Protein content of Listeria monocytogenes strain Scott A cells (rows 1–500 of 2001)

Whole cells of Listeria monocytogenes Scott A, a serotype 4b strain first isolated from a listeriosis outbreak, were lysed and digested, and the peptides were analysed by label-free data-independent mass spectrometry. Proteins were identified against a reference database built from the serotype 1/2a strain EGD-e, so proteins encoded only by Scott A cannot be detected and sequence variants may be underrepresented.

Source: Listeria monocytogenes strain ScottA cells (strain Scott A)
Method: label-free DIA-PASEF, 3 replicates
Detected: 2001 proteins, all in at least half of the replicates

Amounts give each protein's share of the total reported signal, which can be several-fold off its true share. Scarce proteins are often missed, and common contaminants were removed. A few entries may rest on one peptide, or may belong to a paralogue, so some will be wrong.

fbaA – FbaA protein [1.5%]
eno – Enolase [1.1%]
gap – Glyceraldehyde-3-phosphate dehydrogenase [1.1%]
cysK – Cysteine synthase [1.1%]
tuf – Elongation factor Tu [1%]
fusA – Elongation factor G [0.95%]
rplD – Large ribosomal subunit protein uL4 [0.93%]
ptsH – Phosphocarrier protein HPr [0.9%]
rpsE – Small ribosomal subunit protein uS5 [0.83%]
rplU – Large ribosomal subunit protein bL21 [0.81%]
lmo2196 – Lmo2196 protein [0.79%]
ptsI – Phosphoenolpyruvate-protein phosphotransferase [0.78%]
rplP – Large ribosomal subunit protein uL16 [0.77%]
rpsK – Small ribosomal subunit protein uS11 [0.76%]
rplF – Large ribosomal subunit protein uL6 [0.71%]
rplS – Large ribosomal subunit protein bL19 [0.69%]
lmo1634 – Aldehyde-alcohol dehydrogenase [0.68%]
rplM – Large ribosomal subunit protein uL13 [0.67%]
rpsJ – Small ribosomal subunit protein uS10 [0.66%]
pflB – Formate acetyltransferase [0.66%]
tilS/hprT – Bifunctional protein TilS/HprT [0.65%]
pflA – Formate acetyltransferase [0.65%]
rpsS – Small ribosomal subunit protein uS19 [0.63%]
rpsC – Small ribosomal subunit protein uS3 [0.61%]
pdhA – Pyruvate dehydrogenase E1 component subunit alpha [0.58%]
lmo0558 – Lmo0558 protein [0.57%]
lmo1601 – Lmo1601 protein [0.56%]
pgi – Glucose-6-phosphate isomerase [0.55%]
tpiA1 – Triosephosphate isomerase 1 [0.55%]
pgk – Phosphoglycerate kinase [0.54%]
rplO – Large ribosomal subunit protein uL15 [0.52%]
guaB – Inosine-5'-monophosphate dehydrogenase [0.49%]
rpsG – Small ribosomal subunit protein uS7 [0.49%]
pykA – Pyruvate kinase [0.49%]
lmo1580 – Universal stress protein [0.49%]
pfkA – ATP-dependent 6-phosphofructokinase [0.45%]
lmo0355 – Lmo0355 protein [0.45%]
rpsM – Small ribosomal subunit protein uS13 [0.44%]
rpsL – Small ribosomal subunit protein uS12 [0.44%]
prs1 – Ribose-phosphate pyrophosphokinase 1 [0.44%]
rplY – Large ribosomal subunit protein bL25 [0.42%]
groEL – Chaperonin GroEL [0.42%]
atpA2 – ATP synthase subunit alpha 2 [0.42%]
codY – Global transcriptional regulator CodY [0.41%]
lmo0184 – oligo-1,6-glucosidase [0.41%]
rplK – Large ribosomal subunit protein uL11 [0.4%]
gpmI – 2,3-bisphosphoglycerate-independent phosphoglycerate mutase [0.4%]
prsA2 – Foldase protein PrsA 2 [0.39%]
lmo2637 – Lmo2637 protein [0.39%]
rpoB – DNA-directed RNA polymerase subunit beta [0.38%]
tcsA – CD4+ T-cell-stimulating antigen [0.38%]
atpD2 – ATP synthase subunit beta 2 [0.37%]
lmo1938 – Lmo1938 protein [0.37%]
rpmA – Large ribosomal subunit protein bL27 [0.37%]
glnA – Glutamine synthetase [0.36%]
tsf – Elongation factor Ts [0.36%]
mntA – Manganese-binding lipoprotein MntA [0.36%]
frr – Ribosome-recycling factor [0.36%]
dnaK – Chaperone protein DnaK [0.35%]
hup – Hup protein [0.35%]
rplB – Large ribosomal subunit protein uL2 [0.35%]
lmo2638 – NADH:ubiquinone reductase (non-electrogenic) [0.35%]
pdhC – Dihydrolipoamide acetyltransferase component of pyruvate dehydrogenase complex [0.33%]
groES – Co-chaperonin GroES [0.33%]
fruA – FruA protein [0.33%]
tkt – Transketolase [0.33%]
rplA – Large ribosomal subunit protein uL1 [0.33%]
tig – Trigger factor [0.32%]
rplE – Large ribosomal subunit protein uL5 [0.32%]
rpsI – Small ribosomal subunit protein uS9 [0.31%]
floA – Flotillin-like protein FloA [0.31%]
ccpA – Catabolite control protein A [0.3%]
glpK – Glycerol kinase [0.3%]
lacD – Tagatose 1,6-diphosphate aldolase [0.29%]
rpsH – Small ribosomal subunit protein uS8 [0.29%]
rplJ – Large ribosomal subunit protein uL10 [0.28%]
pycA – Pyruvate carboxylase [0.27%]
dapH – 2,3,4,5-tetrahydropyridine-2,6-dicarboxylate N-acetyltransferase [0.27%]
ldh1 – L-lactate dehydrogenase 1 [0.27%]
rplR – Large ribosomal subunit protein uL18 [0.27%]
lmo2475 – Phosphoglucomutase [0.27%]
ftsH – ATP-dependent zinc metalloprotease FtsH [0.27%]
dps – DNA protection during starvation protein [0.26%]
kat – Catalase [0.26%]
cshA – ATP-dependent RNA helicase CshA [0.26%]
rplN – Large ribosomal subunit protein uL14 [0.25%]
rplW – Large ribosomal subunit protein uL23 [0.25%]
gatB – Aspartyl/glutamyl-tRNA(Asn/Gln) amidotransferase subunit B [0.25%]
lmo0135 – Lmo0135 protein [0.25%]
guaA – GMP synthase [glutamine-hydrolyzing] [0.25%]
lmo1711 – Lmo1711 protein [0.24%]
PdhB – PdhB protein [0.24%]
pyrG – CTP synthase [0.24%]
sodA – Superoxide dismutase [Mn] [0.24%]
rpsD – Small ribosomal subunit protein uS4 [0.23%]
rplI – Large ribosomal subunit protein bL9 [0.23%]
lmo1620 – Lmo1620 protein [0.22%]
lmo0978 – Branched-chain-amino-acid aminotransferase [0.22%]
rpmI – Large ribosomal subunit protein bL35 [0.22%]
PdhD – Dihydrolipoyl dehydrogenase [0.21%]
rpmE2 – Large ribosomal subunit protein bL31B [0.21%]
purA – Adenylosuccinate synthetase [0.21%]
rny – Ribonuclease Y [0.21%]
lmo2201 – 3-oxoacyl-[acyl-carrier-protein] synthase 2 [0.2%]
mreB – Cell shape-determining protein MreB [0.2%]
rpoA – DNA-directed RNA polymerase subunit alpha [0.2%]
citC – Isocitrate dehydrogenase [0.2%]
lmo1431 – Lmo1431 protein [0.2%]
lmo0783 – Lmo0783 protein [0.2%]
uvrA – UvrABC system protein A [0.2%]
divIVA – DivIVA protein [0.19%]
mntB – Manganese transport system ATP-binding protein MntB [0.19%]
adk – Adenylate kinase [0.19%]
lmo2814 – Lmo2814 protein [0.19%]
lmo1529 – Lmo1529 protein [0.19%]
rpsQ – Small ribosomal subunit protein uS17 [0.19%]
lmo1941 – Lmo1941 protein [0.19%]
asnS – Asparagine--tRNA ligase [0.18%]
ackA1 – Acetate kinase 1 [0.18%]
recA – Protein RecA [0.18%]
glmM – Phosphoglucosamine mutase [0.18%]
lmo0898 – Lmo0898 protein [0.18%]
rpsB – Small ribosomal subunit protein uS2 [0.17%]
lmo0183 – Lmo0183 protein [0.17%]
pepT – Peptidase T [0.17%]
thrC – Threonine synthase [0.17%]
lmo0278 – Lmo0278 protein [0.17%]
rplV – Large ribosomal subunit protein uL22 [0.17%]
ppaC – Probable manganese-dependent inorganic pyrophosphatase [0.17%]
lmo1830 – Lmo1830 protein [0.17%]
flaA – Flagellin [0.17%]
valS – Valine--tRNA ligase [0.17%]
nusA – Transcription termination/antitermination protein NusA [0.17%]
rpmB – Large ribosomal subunit protein bL28 [0.17%]
lmo1008 – Lmo1008 protein [0.17%]
menB – 1,4-dihydroxy-2-naphthoyl-CoA synthase [0.17%]
zwf – Glucose-6-phosphate 1-dehydrogenase [0.16%]
rplT – Large ribosomal subunit protein bL20 [0.16%]
pheS – Phenylalanine--tRNA ligase alpha subunit [0.16%]
tyrS – Tyrosine--tRNA ligase [0.16%]
fhs – Formate--tetrahydrofolate ligase [0.16%]
lmo0554 – Lmo0554 protein [0.16%]
lmo2126 – Lmo2126 protein [0.16%]
spoVG1 – Putative septation protein SpoVG 1 [0.16%]
azoR2 – FMN-dependent NADH:quinone oxidoreductase 2 [0.16%]
lmo0791 – Lmo0791 protein [0.16%]
resD – ResD protein [0.16%]
pheT – Phenylalanine--tRNA ligase beta subunit [0.15%]
lmo2248 – Lmo2248 protein [0.15%]
sigA – RNA polymerase sigma factor SigA [0.15%]
glmS – Glutamine--fructose-6-phosphate aminotransferase [isomerizing] [0.15%]
dnaN – Beta sliding clamp [0.15%]
deoC – Deoxyribose-phosphate aldolase [0.15%]
der – GTPase Der [0.15%]
lmo1578 – Lmo1578 protein [0.15%]
clpP – ATP-dependent Clp protease proteolytic subunit [0.15%]
secA1 – Protein translocase subunit SecA 1 [0.15%]
ileS – Isoleucine--tRNA ligase [0.14%]
fabD – Malonyl CoA-acyl carrier protein transacylase [0.14%]
lmo0096 – PTS system mannose-specific EIIAB component [0.14%]
ansB – asparagine synthase (glutamine-hydrolyzing) [0.14%]
cysS – Cysteine--tRNA ligase [0.14%]
lmo2414 – Lmo2414 protein [0.14%]
lmo2155 – Ribonucleoside-diphosphate reductase [0.14%]
folD – Bifunctional protein FolD [0.14%]
lmo1351 – Lmo1351 protein [0.14%]
era – GTPase Era [0.14%]
lmo2695 – phosphoenolpyruvate--glycerone phosphotransferase [0.14%]
pnp – Polyribonucleotide nucleotidyltransferase [0.14%]
lmo2089 – Lmo2089 protein [0.14%]
lmo0955 – Lmo0955 protein [0.14%]
lmo1603 – Lmo1603 protein [0.13%]
spoVG2 – Putative septation protein SpoVG 2 [0.13%]
atpG – ATP synthase gamma chain [0.13%]
rpmC – Large ribosomal subunit protein uL29 [0.13%]
atpF – ATP synthase subunit b [0.13%]
rplC – Large ribosomal subunit protein uL3 [0.13%]
lmo1493 – Lmo1493 protein [0.13%]
lmo1376 – 6-phosphogluconate dehydrogenase, decarboxylating [0.13%]
lmo2389 – Lmo2389 protein [0.13%]
lmo0181 – Lmo0181 protein [0.13%]
lmo1814 – Lmo1814 protein [0.13%]
lmo0823 – Lmo0823 protein [0.13%]
ftsZ – Cell division protein FtsZ [0.13%]
lmo0241 – Lmo0241 protein [0.13%]
cshB – DEAD-box ATP-dependent RNA helicase CshB [0.13%]
lmo1354 – Lmo1354 protein [0.13%]
lmo0218 – Polyribonucleotide nucleotidyltransferase domain present [0.12%]
lmo0641 – Probable cadmium-transporting ATPase [0.12%]
clpC – Endopeptidase Clp ATP-binding chain C [0.12%]
dapA – 4-hydroxy-tetrahydrodipicolinate synthase [0.12%]
glmU – Bifunctional protein GlmU [0.12%]
murC – UDP-N-acetylmuramate--L-alanine ligase [0.12%]
lmo0723 – Lmo0723 protein [0.12%]
lmo1078 – UTP--glucose-1-phosphate uridylyltransferase [0.12%]
hemL1 – Glutamate-1-semialdehyde 2,1-aminomutase 1 [0.12%]
rpoZ – DNA-directed RNA polymerase subunit omega [0.12%]
pta – Phosphate acetyltransferase [0.12%]
lmo2829 – Lmo2829 protein [0.12%]
lmo1579 – Alanine dehydrogenase [0.12%]
lmo0488 – Lmo0488 protein [0.12%]
topA – DNA topoisomerase 1 [0.11%]
thiD – pyridoxal kinase [0.11%]
atpH – ATP synthase subunit delta [0.11%]
rpsT – Small ribosomal subunit protein bS20 [0.11%]
rpsO – Small ribosomal subunit protein uS15 [0.11%]
rpoY – DNA-directed RNA polymerase subunit epsilon [0.11%]
rpsU – Small ribosomal subunit protein bS21 [0.11%]
lmo0132 – Lmo0132 protein [0.11%]
lmo0961 – Lmo0961 protein [0.11%]
ychF – Ribosome-binding ATPase YchF [0.11%]
murD – UDP-N-acetylmuramoylalanine--D-glutamate ligase [0.11%]
secD – Multifunctional fusion protein [0.11%]
lmo2411 – Lmo2411 protein [0.11%]
hom – Homoserine dehydrogenase [0.11%]
metK – S-adenosylmethionine synthase [0.11%]
lmo0706 – Lmo0706 protein [0.11%]
asd – Aspartate-semialdehyde dehydrogenase [0.11%]
galE – UDP-glucose 4-epimerase [0.1%]
lmo1710 – Flavodoxin [0.1%]
lmo2154 – Ribonucleoside-diphosphate reductase subunit beta [0.1%]
hpf – Ribosome hibernation promoting factor [0.1%]
rplQ – Large ribosomal subunit protein bL17 [0.1%]
gpmA – 2,3-bisphosphoglycerate-dependent phosphoglycerate mutase [0.1%]
lysS – Lysine--tRNA ligase [0.1%]
infC – Translation initiation factor IF-3 [0.1%]
aspS – Aspartate--tRNA ligase [0.1%]
lmo1257 – Lmo1257 protein [0.1%]
lmo0536 – 6-phospho-beta-glucosidase [0.1%]
lmo1871 – Lmo1871 protein [0.099%]
rnj – Ribonuclease J [0.098%]
fabH – Beta-ketoacyl-[acyl-carrier-protein] synthase III [0.098%]
gatA – Glutamyl-tRNA(Gln) amidotransferase subunit A [0.098%]
lmo1254 – Alpha,alpha-phosphotrehalase [0.098%]
lmo0669 – Lmo0669 protein [0.097%]
lmo1666 – Peptidoglycan linked protein (LPxTG) [0.097%]
mbl – Cell shape-determining protein MreB [0.097%]
hemL2 – Glutamate-1-semialdehyde 2,1-aminomutase 2 [0.096%]
rpoC – DNA-directed RNA polymerase subunit beta' [0.096%]
proS – Proline--tRNA ligase [0.096%]
alaS – Alanine--tRNA ligase [0.095%]
lmo2192 – Lmo2192 protein [0.095%]
rsbW – Serine-protein kinase RsbW [0.094%]
gyrA – DNA gyrase subunit A [0.092%]
upp – Uracil phosphoribosyltransferase [0.092%]
lmo0640 – Lmo0640 protein [0.092%]
lmo1255 – Lmo1255 protein [0.092%]
mntH – Divalent metal cation transporter MntH [0.091%]
pdp – Pyrimidine-nucleoside phosphorylase [0.091%]
hisC – Histidinol-phosphate aminotransferase [0.091%]
prs2 – Putative ribose-phosphate pyrophosphokinase 2 [0.09%]
lmo1339 – Glucokinase [0.09%]
gltX – Glutamate--tRNA ligase [0.09%]
lmo0098 – Lmo0098 protein [0.09%]
lmo0443 – Regulatory protein MsrR [0.089%]
gyrB – DNA gyrase subunit B [0.089%]
mscL – Large-conductance mechanosensitive channel [0.089%]
bipA – Large ribosomal subunit assembly factor BipA [0.089%]
glpD – Glycerol-3-phosphate dehydrogenase [0.089%]
lmo1415 – Lmo1415 protein [0.089%]
rsbV – Anti-sigma-B factor antagonist [0.088%]
leuS – Leucine--tRNA ligase [0.088%]
rplL – Large ribosomal subunit protein bL12 [0.088%]
lmo2469 – Lmo2469 protein [0.088%]
metG – Methionine--tRNA ligase [0.088%]
aspB – Aminotransferase [0.087%]
plsX – Phosphate acyltransferase [0.087%]
lmo0653 – Lmo0653 protein [0.086%]
lmo0152 – Lmo0152 protein [0.086%]
lmo1297 – Lmo1297 protein [0.086%]
pdxS – Pyridoxal 5'-phosphate synthase subunit PdxS [0.086%]
lmo0292 – Lmo0292 protein [0.085%]
lmo0413 – Lmo0413 protein [0.085%]
lmo2026 – Putative peptidoglycan bound protein (LPXTG motif) [0.085%]
psuG – Pseudouridine-5'-phosphate glycosidase [0.085%]
parC – DNA topoisomerase 4 subunit A [0.084%]
deoD – Purine nucleoside phosphorylase DeoD-type [0.084%]
lmo0534 – UPF0210 protein lmo0534 [0.084%]
trxA – Thioredoxin [0.083%]
atpC – ATP synthase epsilon chain [0.083%]
ligA – DNA ligase [0.081%]
rnr – Ribonuclease R [0.081%]
clpX – ATP-dependent Clp protease ATP-binding subunit ClpX [0.08%]
lmo0982 – Lmo0982 protein [0.08%]
tpx – Thiol peroxidase [0.08%]
lmo2754 – serine-type D-Ala-D-Ala carboxypeptidase [0.079%]
parB – Partition protein ParB homolg [0.079%]
lmo0279 – Lmo0279 protein [0.079%]
namA – NADPH dehydrogenase [0.079%]
lmo1626 – Lmo1626 protein [0.079%]
rpsF – Small ribosomal subunit protein bS6 [0.078%]
lmo2125 – Maltodextrin-binding protein [0.077%]
dapB – 4-hydroxy-tetrahydrodipicolinate reductase [0.077%]
lmo2199 – Lmo2199 protein [0.077%]
ftsE – Cell division ATP-binding protein FtsE [0.077%]
lmo0170 – Lmo0170 protein [0.076%]
hemB – Delta-aminolevulinic acid dehydratase [0.076%]
lmo0857 – Lmo0857 protein [0.076%]
mutL – DNA mismatch repair protein MutL [0.076%]
mltG – Endolytic murein transglycosylase [0.076%]
lmo2391 – Lmo2391 protein [0.076%]
rpmD – Large ribosomal subunit protein uL30 [0.076%]
lmo2703 – Nucleoid-associated protein lmo2703 [0.075%]
egtUBC – Probable ergothioneine transporter EgtUBC [0.075%]
purB – Adenylosuccinate lyase [0.074%]
lmo1858 – Lmo1858 protein [0.074%]
trpS – Tryptophan--tRNA ligase [0.074%]
lmo0970 – Enoyl-[acyl-carrier-protein] reductase [0.074%]
lmo1611 – Lmo1611 protein [0.074%]
lmo1935 – Lmo1935 protein [0.073%]
lemA – Listeria epitope LemA [0.072%]
lmo0673 – Lmo0673 protein [0.072%]
panB – 3-methyl-2-oxobutanoate hydroxymethyltransferase [0.072%]
minD – Septum site-determining protein MinD [0.072%]
gbuA – Quaternary amine transport ATP-binding protein [0.071%]
lmo2188 – Oligopeptidase F [0.071%]
lmo2193 – Lmo2193 protein [0.07%]
rbfA – Ribosome-binding factor A [0.07%]
lmo0319 – Lmo0319 protein [0.07%]
lmo2415 – Lmo2415 protein [0.07%]
coaBC – Coenzyme A biosynthesis bifunctional protein CoaBC [0.07%]
inlA – Internalin A [0.069%]
lmo2426 – Lmo2426 protein [0.069%]
lisR – Two-component response regulator [0.069%]
purL – Phosphoribosylformylglycinamidine synthase subunit PurL [0.069%]
lmo1392 – Lmo1392 protein [0.068%]
lmo2417 – Lipoprotein [0.068%]
lmo1357 – Biotin carboxylase [0.067%]
aroC – Chorismate synthase [0.067%]
lmo2434 – Probable glutamate decarboxylase gamma [0.067%]
lmo2792 – Lmo2792 protein [0.067%]
rpmF2 – Large ribosomal subunit protein bL32B [0.067%]
lmo1236 – Lmo1236 protein [0.067%]
rsbT – RsbT protein [0.067%]
lmo1647 – Lmo1647 protein [0.066%]
lmo2376 – Peptidyl-prolyl cis-trans isomerase [0.066%]
thiI – Probable tRNA sulfurtransferase [0.066%]
uvrB – UvrABC system protein B [0.066%]
glyS – Glycine--tRNA ligase beta subunit [0.066%]
lmo0557 – Lmo0557 protein [0.066%]
lmo0354 – Lmo0354 protein [0.065%]
rplX – Large ribosomal subunit protein uL24 [0.065%]
lmo0287 – Transcriptional regulatory protein WalR [0.064%]
fruB – Tagatose-6-phosphate kinase [0.064%]
lmo0272 – Lmo0272 protein [0.064%]
lmo0913 – Aldehyde dehydrogenase [0.064%]
lmo0560 – Glutamate dehydrogenase [0.063%]
lmo0722 – Lmo0722 protein [0.062%]
lmo2433 – Lmo2433 protein [0.062%]
lmo1815 – Lmo1815 protein [0.062%]
infB – Translation initiation factor IF-2 [0.061%]
lmo1820 – Serine/threonine-protein kinase PrkC [0.061%]
lmo2121 – Lmo2121 protein [0.061%]
rpmJ – Large ribosomal subunit protein bL36 [0.061%]
ftsY – Signal recognition particle receptor FtsY [0.061%]
dnaJ – Chaperone protein DnaJ [0.061%]
tal1 – Probable transaldolase 1 [0.06%]
mnmA – tRNA-specific 2-thiouridylase MnmA [0.06%]
menF – isochorismate synthase [0.06%]
rpsP – Small ribosomal subunit protein bS16 [0.06%]
lmo0261 – Lmo0261 protein [0.06%]
glyA – Serine hydroxymethyltransferase [0.059%]
lmo0533 – UPF0237 protein lmo0533 [0.059%]
aroA – 3-phosphoshikimate 1-carboxyvinyltransferase [0.059%]
lmo1491 – Lmo1491 protein [0.059%]
lmo1373 – Lmo1373 protein [0.059%]
lmo0664 – Acetyltransferase [0.059%]
cpfC – Coproporphyrin III ferrochelatase [0.059%]
citZ – Citrate synthase [0.058%]
lmo2586 – Lmo2586 protein [0.058%]
lmo1423 – Lmo1423 protein [0.058%]
pbpA – Penicillin-binding protein 1A [0.058%]
lmo1863 – DegV domain-containing protein lmo1863 [0.058%]
lmo2574 – Lmo2574 protein [0.058%]
lmo0782 – Lmo0782 protein [0.058%]
lmo1637 – Lmo1637 protein [0.058%]
map – Methionine aminopeptidase [0.058%]
lmo2371 – Putative hemin transport system permease protein HrtB [0.056%]
lmo1722 – Lmo1722 protein [0.056%]
lmo2110 – Mannose-6-phosphate isomerase [0.056%]
gadB – Glutamate decarboxylase beta [0.056%]
lmo2487 – Lmo2487 protein [0.056%]
lmo0521 – 6-phospho-beta-glucosidase [0.055%]
citB – Aconitate hydratase [0.055%]
lmo1468 – Lmo1468 protein [0.055%]
argS – Arginine--tRNA ligase [0.055%]
lmo1602 – Lmo1602 protein [0.055%]
lmo0953 – Lmo0953 protein [0.055%]
lmo1668 – Lmo1668 protein [0.055%]
rpmG2 – Large ribosomal subunit protein bL33B [0.054%]
proA – Gamma-glutamyl phosphate reductase [0.054%]
lmo0344 – Lmo0344 protein [0.054%]
trmFO – Methylenetetrahydrofolate--tRNA-(uracil-5-)-methyltransferase TrmFO [0.054%]
ftsA – Cell division protein FtsA [0.054%]
lmo1372 – 2-oxoisovalerate dehydrogenase subunit alpha [0.054%]
lmo0965 – Lmo0965 protein [0.054%]
lmo2518 – Lmo2518 protein [0.054%]
aroE – Shikimate dehydrogenase (NADP(+)) [0.053%]
fabG – 3-oxoacyl-[acyl-carrier-protein] reductase [0.053%]
lmo1967 – Uncharacterized protein Lmo1967 [0.053%]
greA – Transcription elongation factor GreA [0.053%]
rpmG1 – Large ribosomal subunit protein bL33A [0.053%]
lmo1966 – Lmo1966 protein [0.053%]
lmo1463 – Cytidine deaminase [0.053%]
lmo2094 – Lmo2094 protein [0.053%]
grpE – Protein GrpE [0.053%]
lmo1436 – Aspartokinase [0.052%]
lmo2370 – cysteine-S-conjugate beta-lyase [0.052%]
lmo2657 – Deoxyguanosinetriphosphate triphosphohydrolase-like protein [0.052%]
hslV – ATP-dependent protease subunit HslV [0.052%]
serS – Serine--tRNA ligase [0.052%]
lmo0848 – Lmo0848 protein [0.052%]
luxS – S-ribosylhomocysteine lyase [0.052%]
lmo1738 – Lmo1738 protein [0.052%]
nadE – NH(3)-dependent NAD(+) synthetase [0.051%]
lmo1643 – Lmo1643 protein [0.051%]
lmo2460 – Lmo2460 protein [0.051%]
lmo0027 – Lmo0027 protein [0.051%]
rpsR – Small ribosomal subunit protein bS18 [0.051%]
polC – DNA polymerase III PolC-type [0.05%]
lmo0182 – Lmo0182 protein [0.05%]
pcrA – ATP-dependent DNA helicase [0.05%]
lmo1699 – Lmo1699 protein [0.05%]
lmo0556 – Lmo0556 protein [0.049%]
lmo2079 – Lmo2079 protein [0.049%]
purS – Phosphoribosylformylglycinamidine synthase subunit PurS [0.049%]
lmo0813 – fructokinase [0.049%]
mnmG – tRNA uridine 5-carboxymethylaminomethyl modification enzyme MnmG [0.049%]
pyrH – Uridylate kinase [0.049%]
ffh – Signal recognition particle protein [0.049%]
lmo0134 – Lmo0134 protein [0.049%]
lmo0956 – N-acetylglucosamine-6-phosphate deacetylase [0.048%]
secE – Protein translocase subunit SecE [0.048%]
lmo1737 – Lmo1737 protein [0.048%]
lmo0515 – Lmo0515 protein [0.048%]
rsmG – Ribosomal RNA small subunit methyltransferase G [0.048%]
infA – Translation initiation factor IF-1 [0.047%]
lmo0774 – Lmo0774 protein [0.046%]
lmo1503 – UPF0297 protein lmo1503 [0.046%]
lmo2194 – Lmo2194 protein [0.046%]
lmo2372 – Putative hemin import ATP-binding protein HrtA [0.046%]
thyA – Thymidylate synthase [0.046%]
lmo0429 – Lmo0429 protein [0.045%]
lmo0018 – Beta-glucosidase [0.045%]
lmo1489 – Lmo1489 protein [0.045%]
lmo0613 – Lmo0613 protein [0.045%]
lmo2213 – Heme-degrading monooxygenase [0.044%]
lmo0907 – phosphoglycerate mutase (2,3-diphosphoglycerate-dependent) [0.044%]
parA – Sporulation initiation inhibitor protein Soj [0.044%]
pdxT – Pyridoxal 5'-phosphate synthase subunit PdxT [0.044%]
lmo0796 – Lmo0796 protein [0.044%]
lmo2515 – Lmo2515 protein [0.044%]
lmo1239 – dITP/XTP pyrophosphatase [0.043%]
prfB – Peptide chain release factor 2 [0.043%]
lmo1395 – Lmo1395 protein [0.043%]
lmo1753 – Lmo1753 protein [0.043%]
gcvH – Glycine cleavage system H protein [0.043%]
lmo1726 – Lmo1726 protein [0.043%]
lmo0271 – Lmo0271 protein [0.043%]
lmo1683 – Lmo1683 protein [0.042%]
lmo1467 – PhoH-like protein [0.042%]
fur – Fur protein [0.042%]
lmo2119 – Lmo2119 protein [0.042%]
parE – DNA topoisomerase 4 subunit B [0.042%]
efp – Elongation factor P [0.042%]
lmo2824 – D-3-phosphoglycerate dehydrogenase [0.042%]
lmo0084 – Lmo0084 protein [0.042%]
lmo1855 – Lmo1855 protein [0.042%]
ezrA – Septation ring formation regulator EzrA [0.041%]
tmk – Thymidylate kinase [0.041%]
lmo1029 – Lmo1029 protein [0.041%]
lmo1283 – Lmo1283 protein [0.041%]
lmo0356 – Lmo0356 protein [0.041%]
opuCA – Quaternary amine transport ATP-binding protein [0.04%]
lmo2217 – Lmo2217 protein [0.04%]
lmo0794 – Lmo0794 protein [0.04%]
nusG – Transcription termination/antitermination protein NusG [0.04%]
cls – Cardiolipin synthase [0.04%]
radA – DNA repair protein RadA [0.04%]
cmk – Cytidylate kinase [0.04%]
ldh2 – L-lactate dehydrogenase 2 [0.04%]
lmo1432 – Lmo1432 protein [0.04%]
lmo0718 – Lmo0718 protein [0.04%]
yidC2 – Membrane protein insertase YidC 2 [0.04%]
acpP – Acyl carrier protein [0.04%]
lmo1414 – acetyl-CoA C-acetyltransferase [0.04%]
deoB – Phosphopentomutase [0.039%]
lmo0127 – Lmo0127 protein [0.039%]
lmo2291 – Major tail shaft protein [0.039%]
lmo2834 – Lmo2834 protein [0.039%]
lmo1240 – Phosphoesterase [0.039%]
clpB – Chaperone protein ClpB [0.039%]
lmo1750 – Lmo1750 protein [0.039%]
ribCF – Bifunctional riboflavin kinase/FMN adenylyltransferase [0.039%]
chdC – Coproheme decarboxylase [0.039%]
lmo2690 – Lmo2690 protein [0.038%]
lmo2402 – Lmo2402 protein [0.038%]
gbuC – GbuC protein [0.038%]
topB – DNA topoisomerase 3 [0.038%]
nagB – Glucosamine-6-phosphate deaminase [0.038%]

The list is led by glycolytic enzymes, cysteine synthase, elongation factors and ribosomal proteins. Fermentation enzymes such as pyruvate formate-lyase and its activating enzyme and the bifunctional aldehyde-alcohol dehydrogenase also rank high.